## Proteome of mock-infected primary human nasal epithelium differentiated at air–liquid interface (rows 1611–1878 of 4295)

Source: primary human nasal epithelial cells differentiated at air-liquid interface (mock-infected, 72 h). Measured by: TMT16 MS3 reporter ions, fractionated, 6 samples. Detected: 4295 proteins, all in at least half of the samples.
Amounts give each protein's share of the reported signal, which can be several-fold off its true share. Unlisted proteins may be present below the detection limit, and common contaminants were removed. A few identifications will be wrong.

1611. HDGFL2 Hepatoma-derived growth factor-related protein 2 [Q7Z4V5] — 68 ppm
1612. NEDD8 Ubiquitin-like protein NEDD8 [Q15843] — 67 ppm
1613. POLR2A DNA-directed RNA polymerase II subunit RPB1 [P24928] — 67 ppm
1614. SUPT16H FACT complex subunit SPT16 [Q9Y5B9] — 67 ppm
1615. VPS26A Vacuolar protein sorting-associated protein 26A [O75436] — 67 ppm
1616. TMX1 Thioredoxin-related transmembrane protein 1 [Q9H3N1] — 67 ppm
1617. RBBP7 Histone-binding protein RBBP7 [Q16576] — 67 ppm
1618. SACM1L Phosphatidylinositol-3-phosphatase SAC1 [Q9NTJ5] — 67 ppm
1619. ACO1 Cytoplasmic aconitate hydratase [P21399] — 67 ppm
1620. SRSF10 Serine/arginine-rich splicing factor 10 [O75494] — 67 ppm
1621. PCK2 Phosphoenolpyruvate carboxykinase [GTP], mitochondrial [Q16822] — 67 ppm
1622. RBM12 RNA-binding protein 12 [Q9NTZ6] — 67 ppm
1623. IFT122 Intraflagellar transport protein 122 homolog [Q9HBG6] — 67 ppm
1624. SRP72 Signal recognition particle subunit SRP72 [O76094] — 67 ppm
1625. MARCKS Myristoylated alanine-rich C-kinase substrate [P29966] — 67 ppm
1626. ALDH6A1 Methylmalonate-semialdehyde/malonate-semialdehyde dehydrogenase [acylating], mitochondrial [Q02252] — 66 ppm
1627. STYXL1 Serine/threonine/tyrosine-interacting-like protein 1 [Q9Y6J8] — 66 ppm
1628. HMGB3 High mobility group protein B3 [O15347] — 66 ppm
1629. UBE2M NEDD8-conjugating enzyme Ubc12 [P61081] — 66 ppm
1630. UMPS Uridine 5'-monophosphate synthase [P11172] — 66 ppm
1631. DHX30 ATP-dependent RNA helicase DHX30 [Q7L2E3] — 66 ppm
1632. APMAP Adipocyte plasma membrane-associated protein [Q9HDC9] — 66 ppm
1633. SNTB1 Beta-1-syntrophin [Q13884] — 66 ppm
1634. DPYD Dihydropyrimidine dehydrogenase [NADP(+)] [Q12882] — 66 ppm
1635. CUL5 Cullin-5 [Q93034] — 65 ppm
1636. UBXN1 UBX domain-containing protein 1 [Q04323] — 65 ppm
1637. LY6D Lymphocyte antigen 6D [Q14210] — 65 ppm
1638. TOP1 DNA topoisomerase 1 [P11387] — 65 ppm
1639. CLMN Calmin [Q96JQ2] — 65 ppm
1640. NME3 Nucleoside diphosphate kinase 3 [Q13232] — 65 ppm
1641. EXOC4 Exocyst complex component 4 [Q96A65] — 65 ppm
1642. PITRM1 Presequence protease, mitochondrial [Q5JRX3] — 65 ppm
1643. CSNK2A2 Casein kinase II subunit alpha' [P19784] — 65 ppm
1644. ZNF638 Zinc finger protein 638 [Q14966] — 65 ppm
1645. THOP1 Thimet oligopeptidase [P52888] — 65 ppm
1646. HM13 Signal peptide peptidase [Q8TCT9] — 65 ppm
1647. SLC25A13 Electrogenic aspartate/glutamate antiporter SLC25A13, mitochondrial [Q9UJS0] — 65 ppm
1648. AP1M1 AP-1 complex subunit mu-1 [Q9BXS5] — 65 ppm
1649. PKP1 Plakophilin-1 [Q13835] — 65 ppm
1650. AP3D1 AP-3 complex subunit delta-1 [O14617] — 65 ppm
1651. HYDIN Hydrocephalus-inducing protein homolog [Q4G0P3] — 64 ppm
1652. STAT6 Signal transducer and activator of transcription 6 [P42226] — 64 ppm
1653. UBE2K Ubiquitin-conjugating enzyme E2 K [P61086] — 64 ppm
1654. CFAP126 Protein Flattop [Q5VTH2] — 64 ppm
1655. CES2 Cocaine esterase [O00748] — 64 ppm
1656. IST1 IST1 homolog [P53990] — 64 ppm
1657. ZNF207 BUB3-interacting and GLEBS motif-containing protein ZNF207 [O43670] — 64 ppm
1658. PTPN11 Tyrosine-protein phosphatase non-receptor type 11 [Q06124] — 64 ppm
1659. STXBP1 Syntaxin-binding protein 1 [P61764] — 64 ppm
1660. ATP2B1 Plasma membrane calcium-transporting ATPase 1 [P20020] — 64 ppm
1661. ZC3HAV1 Zinc finger CCCH-type antiviral protein 1 [Q7Z2W4] — 63 ppm
1662. RDX Radixin [P35241] — 63 ppm
1663. AUH Methylglutaconyl-CoA hydratase, mitochondrial [Q13825] — 63 ppm
1664. GRPEL1 GrpE protein homolog 1, mitochondrial [Q9HAV7] — 63 ppm
1665. CEP131 Centrosomal protein of 131 kDa [Q9UPN4] — 63 ppm
1666. PLPBP Pyridoxal phosphate homeostasis protein [O94903] — 63 ppm
1667. NPHP1 Nephrocystin-1 [O15259] — 63 ppm
1668. ENTPD5 Nucleoside diphosphate phosphatase ENTPD5 [O75356] — 63 ppm
1669. CHMP1A Charged multivesicular body protein 1a [Q9HD42] — 63 ppm
1670. ALG1 Chitobiosyldiphosphodolichol beta-mannosyltransferase [Q9BT22] — 63 ppm
1671. HCLS1 Hematopoietic lineage cell-specific protein [P14317] — 63 ppm
1672. BST2 Bone marrow stromal antigen 2 [Q10589] — 63 ppm
1673. COPE Coatomer subunit epsilon [O14579] — 63 ppm
1674. SYTL1 Synaptotagmin-like protein 1 [Q8IYJ3] — 63 ppm
1675. RDH11 Retinol dehydrogenase 11 [Q8TC12] — 62 ppm
1676. CAPN5 Calpain-5 [O15484] — 62 ppm
1677. NASP Nuclear autoantigenic sperm protein [P49321] — 62 ppm
1678. TPD52 Tumor protein D52 [P55327] — 62 ppm
1679. CBX5 Chromobox protein homolog 5 [P45973] — 62 ppm
1680. NUDCD2 NudC domain-containing protein 2 [Q8WVJ2] — 62 ppm
1681. CD2AP CD2-associated protein [Q9Y5K6] — 62 ppm
1682. YY1 Transcriptional repressor protein YY1 [P25490] — 62 ppm
1683. SLFN5 Schlafen family member 5 [Q08AF3] — 62 ppm
1684. LANCL1 Glutathione S-transferase LANCL1 [O43813] — 62 ppm
1685. PLXNB2 Plexin-B2 [O15031] — 62 ppm
1686. ARGLU1 Arginine and glutamate-rich protein 1 [Q9NWB6] — 62 ppm
1687. BSPRY B box and SPRY domain-containing protein [Q5W0U4] — 62 ppm
1688. PRPSAP1 Phosphoribosyl pyrophosphate synthase-associated protein 1 [Q14558] — 62 ppm
1689. SPEF1 Sperm flagellar protein 1 [Q9Y4P9] — 62 ppm
1690. MUC4 Mucin-4 [Q99102] — 62 ppm
1691. HSPBP1 Hsp70-binding protein 1 [Q9NZL4] — 62 ppm
1692. PCCA Propionyl-CoA carboxylase alpha chain, mitochondrial [P05165] — 62 ppm
1693. SKIC3 Superkiller complex protein 3 [Q6PGP7] — 62 ppm
1694. ME2 NAD-dependent malic enzyme, mitochondrial [P23368] — 62 ppm
1695. LYPLA2 Acyl-protein thioesterase 2 [O95372] — 61 ppm
1696. NPEPL1 Probable aminopeptidase NPEPL1 [Q8NDH3] — 61 ppm
1697. DUOX1 Dual oxidase 1 [Q9NRD9] — 61 ppm
1698. RMDN1 Regulator of microtubule dynamics protein 1 [Q96DB5] — 61 ppm
1699. ATP13A1 Endoplasmic reticulum transmembrane helix translocase [Q9HD20] — 61 ppm
1700. SNRNP40 U5 small nuclear ribonucleoprotein 40 kDa protein [Q96DI7] — 61 ppm
1701. HTATSF1 17S U2 SnRNP complex component HTATSF1 [O43719] — 61 ppm
1702. NPLOC4 Nuclear protein localization protein 4 homolog [Q8TAT6] — 61 ppm
1703. SPINT1 Kunitz-type protease inhibitor 1 [O43278] — 61 ppm
1704. ALDOC Fructose-bisphosphate aldolase C [P09972] — 61 ppm
1705. STAU1 Double-stranded RNA-binding protein Staufen homolog 1 [O95793] — 61 ppm
1706. PRMT5 Protein arginine N-methyltransferase 5 [O14744] — 61 ppm
1707. METAP2 Methionine aminopeptidase 2 [P50579] — 61 ppm
1708. TIMM50 Mitochondrial import inner membrane translocase subunit TIM50 [Q3ZCQ8] — 60 ppm
1709. GCHFR GTP cyclohydrolase 1 feedback regulatory protein [P30047] — 60 ppm
1710. PRKCI Protein kinase C iota type [P41743] — 60 ppm
1711. THEM6 Protein THEM6 [Q8WUY1] — 60 ppm
1712. TMEM43 Transmembrane protein 43 [Q9BTV4] — 60 ppm
1713. GBP6 Guanylate-binding protein 6 [Q6ZN66] — 60 ppm
1714. DIABLO Diablo IAP-binding mitochondrial protein [Q9NR28] — 60 ppm
1715. GAS2L2 GAS2-like protein 2 [Q8NHY3] — 60 ppm
1716. CDC5L Cell division cycle 5-like protein [Q99459] — 60 ppm
1717. CAP2 Adenylyl cyclase-associated protein 2 [P40123] — 60 ppm
1718. APOO MICOS complex subunit MIC26 [Q9BUR5] — 60 ppm
1719. RIBC2 RIB43A-like with coiled-coils protein 2 [Q9H4K1] — 60 ppm
1720. MRPS15 Small ribosomal subunit protein uS15m [P82914] — 60 ppm
1721. CORO1C Coronin-1C [Q9ULV4] — 59 ppm
1722. UBXN4 UBX domain-containing protein 4 [Q92575] — 59 ppm
1723. PTCD3 Small ribosomal subunit protein mS39 [Q96EY7] — 59 ppm
1724. DDR1 Epithelial discoidin domain-containing receptor 1 [Q08345] — 59 ppm
1725. YBX3 Y-box-binding protein 3 [P16989] — 59 ppm
1726. ILK Scaffold protein ILK [Q13418] — 59 ppm
1727. ENAH Protein enabled homolog [Q8N8S7] — 59 ppm
1728. TRIP10 Cdc42-interacting protein 4 [Q15642] — 59 ppm
1729. PTPN23 Tyrosine-protein phosphatase non-receptor type 23 [Q9H3S7] — 59 ppm
1730. MGST2 Microsomal glutathione S-transferase 2 [Q99735] — 59 ppm
1731. RCN1 Reticulocalbin-1 [Q15293] — 59 ppm
1732. ADGB Androglobin [Q8N7X0] — 58 ppm
1733. SF3A2 Splicing factor 3A subunit 2 [Q15428] — 58 ppm
1734. SNX12 Sorting nexin-12 [Q9UMY4] — 58 ppm
1735. CDC42BPB Serine/threonine-protein kinase MRCK beta [Q9Y5S2] — 58 ppm
1736. HCFC1 Host cell factor 1 [P51610] — 58 ppm
1737. PGGT1B Geranylgeranyl transferase type-1 subunit beta [P53609] — 58 ppm
1738. KPNA3 Importin subunit alpha-4 [O00505] — 58 ppm
1739. CORO7 Coronin-7 [P57737] — 58 ppm
1740. PCNP PEST proteolytic signal-containing nuclear protein [Q8WW12] — 58 ppm
1741. NOP58 Nucleolar protein 58 [Q9Y2X3] — 58 ppm
1742. TM9SF4 Transmembrane 9 superfamily member 4 [Q92544] — 58 ppm
1743. SGPL1 Sphingosine-1-phosphate lyase 1 [O95470] — 58 ppm
1744. PSMD12 26S proteasome non-ATPase regulatory subunit 12 [O00232] — 58 ppm
1745. CLDN3 Claudin-3 [O15551] — 58 ppm
1746. GCLM Glutamate--cysteine ligase regulatory subunit [P48507] — 58 ppm
1747. CHMP4B Charged multivesicular body protein 4b [Q9H444] — 58 ppm
1748. ENPP4 Bis(5'-adenosyl)-triphosphatase ENPP4 [Q9Y6X5] — 58 ppm
1749. C6orf132 Uncharacterized protein C6orf132 [Q5T0Z8] — 57 ppm
1750. SAFB2 Scaffold attachment factor B2 [Q14151] — 57 ppm
1751. REXO2 Oligoribonuclease, mitochondrial [Q9Y3B8] — 57 ppm
1752. THUMPD1 THUMP domain-containing protein 1 [Q9NXG2] — 57 ppm
1753. NDUFB6 NADH dehydrogenase [ubiquinone] 1 beta subcomplex subunit 6 [O95139] — 57 ppm
1754. CAB39 Calcium-binding protein 39 [Q9Y376] — 57 ppm
1755. DNAL1 Dynein axonemal light chain 1 [Q4LDG9] — 57 ppm
1756. JAGN1 Protein jagunal homolog 1 [Q8N5M9] — 57 ppm
1757. ECHDC1 Ethylmalonyl-CoA decarboxylase [Q9NTX5] — 57 ppm
1758. BAZ1B Tyrosine-protein kinase BAZ1B [Q9UIG0] — 57 ppm
1759. RNF213 E3 ubiquitin-protein ligase RNF213 [Q63HN8] — 57 ppm
1760. HDHD3 Haloacid dehalogenase-like hydrolase domain-containing protein 3 [Q9BSH5] — 57 ppm
1761. TCEAL3/TCEAL5/TCEAL6 Transcription elongation factor A protein-like 3 [Q969E4] — 57 ppm
1762. MTAP S-methyl-5'-thioadenosine phosphorylase [Q13126] — 57 ppm
1763. SPCS2 Signal peptidase complex subunit 2 [Q15005] — 57 ppm
1764. TRIM2 Tripartite motif-containing protein 2 [Q9C040] — 57 ppm
1765. RAB18 Ras-related protein Rab-18 [Q9NP72] — 56 ppm
1766. TMED9 Transmembrane emp24 domain-containing protein 9 [Q9BVK6] — 56 ppm
1767. NDUFA8 NADH dehydrogenase [ubiquinone] 1 alpha subcomplex subunit 8 [P51970] — 56 ppm
1768. RAVER1 Ribonucleoprotein PTB-binding 1 [Q8IY67] — 56 ppm
1769. CLUAP1 Clusterin-associated protein 1 [Q96AJ1] — 56 ppm
1770. COPZ1 Coatomer subunit zeta-1 [P61923] — 56 ppm
1771. SUMF2 Inactive C-alpha-formylglycine-generating enzyme 2 [Q8NBJ7] — 56 ppm
1772. PARVA Alpha-parvin [Q9NVD7] — 56 ppm
1773. LIN7C Protein lin-7 homolog C [Q9NUP9] — 56 ppm
1774. GPS1 COP9 signalosome complex subunit 1 [Q13098] — 56 ppm
1775. ACSF3 Malonate--CoA ligase ACSF3, mitochondrial [Q4G176] — 56 ppm
1776. G3BP2 Ras GTPase-activating protein-binding protein 2 [Q9UN86] — 56 ppm
1777. ADD3 Gamma-adducin [Q9UEY8] — 56 ppm
1778. DNAH1 Dynein axonemal heavy chain 1 [Q9P2D7] — 55 ppm
1779. SEC16A Protein transport protein Sec16A [O15027] — 55 ppm
1780. PYM1 Partner of Y14 and mago [Q9BRP8] — 55 ppm
1781. ITPR3 Inositol 1,4,5-trisphosphate-gated calcium channel ITPR3 [Q14573] — 55 ppm
1782. PEX11B Peroxisomal membrane protein 11B [O96011] — 55 ppm
1783. COPS6 COP9 signalosome complex subunit 6 [Q7L5N1] — 55 ppm
1784. FAM162A Protein FAM162A [Q96A26] — 55 ppm
1785. UBTF Nucleolar transcription factor 1 [P17480] — 55 ppm
1786. CASK Peripheral plasma membrane protein CASK [O14936] — 55 ppm
1787. SMC3 Structural maintenance of chromosomes protein 3 [Q9UQE7] — 55 ppm
1788. ENOPH1 Enolase-phosphatase E1 [Q9UHY7] — 55 ppm
1789. DDRGK1 DDRGK domain-containing protein 1 [Q96HY6] — 55 ppm
1790. H2AJ Histone H2A.J [Q9BTM1] — 54 ppm
1791. CCDC187 Coiled-coil domain-containing protein 187 [A0A096LP49] — 54 ppm
1792. ITGAV Integrin alpha-V [P06756] — 54 ppm
1793. ARFGEF1 Brefeldin A-inhibited guanine nucleotide-exchange protein 1 [Q9Y6D6] — 54 ppm
1794. MAT2B Methionine adenosyltransferase 2 subunit beta [Q9NZL9] — 54 ppm
1795. MRTFB Myocardin-related transcription factor B [Q9ULH7] — 54 ppm
1796. CCDC47 PAT complex subunit CCDC47 [Q96A33] — 54 ppm
1797. BAX Apoptosis regulator BAX [Q07812] — 54 ppm
1798. PCYT2 Ethanolamine-phosphate cytidylyltransferase [Q99447] — 54 ppm
1799. UBA7 Ubiquitin-like modifier-activating enzyme 7 [P41226] — 53 ppm
1800. CDV3 Protein CDV3 homolog [Q9UKY7] — 53 ppm
1801. TIAL1 Nucleolysin TIAR [Q01085] — 53 ppm
1802. EMD Emerin [P50402] — 53 ppm
1803. CAVIN1 Caveolae-associated protein 1 [Q6NZI2] — 53 ppm
1804. ERMP1 Endoplasmic reticulum metallopeptidase 1 [Q7Z2K6] — 53 ppm
1805. PTGR2 Prostaglandin reductase 2 [Q8N8N7] — 53 ppm
1806. CCAR1 Cell division cycle and apoptosis regulator protein 1 [Q8IX12] — 53 ppm
1807. PFKM ATP-dependent 6-phosphofructokinase, muscle type [P08237] — 53 ppm
1808. ABLIM1 Actin-binding LIM protein 1 [O14639] — 53 ppm
1809. NSDHL Sterol-4-alpha-carboxylate 3-dehydrogenase, decarboxylating [Q15738] — 53 ppm
1810. PRKRA Interferon-inducible double-stranded RNA-dependent protein kinase activator A [O75569] — 53 ppm
1811. DTHD1 Death domain-containing protein 1 [Q6ZMT9] — 53 ppm
1812. NUP133 Nuclear pore complex protein Nup133 [Q8WUM0] — 53 ppm
1813. IGFBP5 Insulin-like growth factor-binding protein 5 [P24593] — 53 ppm
1814. SPAG1 Sperm-associated antigen 1 [Q07617] — 53 ppm
1815. ENSA Alpha-endosulfine [O43768] — 52 ppm
1816. NDUFS4 NADH dehydrogenase [ubiquinone] iron-sulfur protein 4, mitochondrial [O43181] — 52 ppm
1817. MRPL11 Large ribosomal subunit protein uL11m [Q9Y3B7] — 52 ppm
1818. CHD4 Chromodomain-helicase-DNA-binding protein 4 [Q14839] — 52 ppm
1819. LACTB2 Endoribonuclease LACTB2 [Q53H82] — 52 ppm
1820. RDH10 Retinol dehydrogenase 10 [Q8IZV5] — 52 ppm
1821. PMPCA Mitochondrial-processing peptidase subunit alpha [Q10713] — 52 ppm
1822. TREX1 Three-prime repair exonuclease 1 [Q9NSU2] — 52 ppm
1823. GNAI1 Guanine nucleotide-binding protein G(i) subunit alpha-1 [P63096] — 52 ppm
1824. CSNK2B Casein kinase II subunit beta [P67870] — 52 ppm
1825. RAB27A Ras-related protein Rab-27A [P51159] — 52 ppm
1826. FER1L6 Fer-1-like protein 6 [Q2WGJ9] — 52 ppm
1827. CD151 CD151 antigen [P48509] — 52 ppm
1828. ALDH1A3 Retinaldehyde dehydrogenase 3 [P47895] — 52 ppm
1829. ABHD10 Palmitoyl-protein thioesterase ABHD10, mitochondrial [Q9NUJ1] — 52 ppm
1830. FKBP15 FK506-binding protein 15 [Q5T1M5] — 52 ppm
1831. MDH1B Putative malate dehydrogenase 1B [Q5I0G3] — 52 ppm
1832. OPLAH 5-oxoprolinase [O14841] — 52 ppm
1833. BCAT2 Branched-chain-amino-acid aminotransferase, mitochondrial [O15382] — 52 ppm
1834. CLDN4 Claudin-4 [O14493] — 52 ppm
1835. SH3PXD2B SH3 and PX domain-containing protein 2B [A1X283] — 51 ppm
1836. AP2S1 AP-2 complex subunit sigma [P53680] — 51 ppm
1837. GYG1 Glycogenin-1 [P46976] — 51 ppm
1838. TUBGCP6 Gamma-tubulin complex component 6 [Q96RT7] — 51 ppm
1839. SPATS2L SPATS2-like protein [Q9NUQ6] — 51 ppm
1840. CRACDL CRACD-like protein [Q6NV74] — 51 ppm
1841. GFM2 Ribosome-releasing factor 2, mitochondrial [Q969S9] — 51 ppm
1842. ME1 NADP-dependent malic enzyme [P48163] — 51 ppm
1843. DDI2 Protein DDI1 homolog 2 [Q5TDH0] — 51 ppm
1844. MAPK3 Mitogen-activated protein kinase 3 [P27361] — 51 ppm
1845. OSCP1 Protein OSCP1 [Q8WVF1] — 51 ppm
1846. POGLUT3 Protein O-glucosyltransferase 3 [Q7Z4H8] — 51 ppm
1847. PSMD10 26S proteasome non-ATPase regulatory subunit 10 [O75832] — 51 ppm
1848. SNRPA1 U2 small nuclear ribonucleoprotein A' [P09661] — 51 ppm
1849. LAMC2 Laminin subunit gamma-2 [Q13753] — 51 ppm
1850. COASY Bifunctional coenzyme A synthase [Q13057] — 51 ppm
1851. POLDIP3 Polymerase delta-interacting protein 3 [Q9BY77] — 50 ppm
1852. ARFGAP2 ADP-ribosylation factor GTPase-activating protein 2 [Q8N6H7] — 50 ppm
1853. HMGA2 High mobility group protein HMGI-C [P52926] — 50 ppm
1854. CEACAM5 Cell adhesion molecule CEACAM5 [P06731] — 50 ppm
1855. UFM1 Ubiquitin-fold modifier 1 [P61960] — 50 ppm
1856. EXOC1 Exocyst complex component 1 [Q9NV70] — 50 ppm
1857. ABI1 Abl interactor 1 [Q8IZP0] — 50 ppm
1858. ATL3 Atlastin-3 [Q6DD88] — 50 ppm
1859. CHORDC1 Cysteine and histidine-rich domain-containing protein 1 [Q9UHD1] — 50 ppm
1860. FNTA Protein farnesyltransferase/geranylgeranyltransferase type-1 subunit alpha [P49354] — 50 ppm
1861. TSNAX Translin-associated protein X [Q99598] — 50 ppm
1862. ZC3H15 Zinc finger CCCH domain-containing protein 15 [Q8WU90] — 50 ppm
1863. CCDC40 Coiled-coil domain-containing protein 40 [Q4G0X9] — 50 ppm
1864. TRIP6 Thyroid receptor-interacting protein 6 [Q15654] — 50 ppm
1865. HPRT1 Hypoxanthine-guanine phosphoribosyltransferase [P00492] — 49 ppm
1866. EGFR Epidermal growth factor receptor [P00533] — 49 ppm
1867. MACF1 Microtubule-actin cross-linking factor 1, isoforms 1/2/3/4/5 [Q9UPN3] — 49 ppm
1868. NCLN BOS complex subunit NCLN [Q969V3] — 49 ppm
1869. ATP6V1H V-type proton ATPase subunit H [Q9UI12] — 49 ppm
1870. UBXN10 UBX domain-containing protein 10 [Q96LJ8] — 49 ppm
1871. CFH Complement factor H [P08603] — 49 ppm
1872. CPOX Oxygen-dependent coproporphyrinogen-III oxidase, mitochondrial [P36551] — 49 ppm
1873. EEF1E1 Eukaryotic translation elongation factor 1 epsilon-1 [O43324] — 49 ppm
1874. ATXN2L Ataxin-2-like protein [Q8WWM7] — 49 ppm
1875. PPP1CA Serine/threonine-protein phosphatase PP1-alpha catalytic subunit [P62136] — 49 ppm
1876. AKT1 RAC-alpha serine/threonine-protein kinase [P31749] — 49 ppm
1877. SYNGR2 Synaptogyrin-2 [O43760] — 49 ppm
1878. SARS2 Serine--tRNA ligase, mitochondrial [Q9NP81] — 49 ppm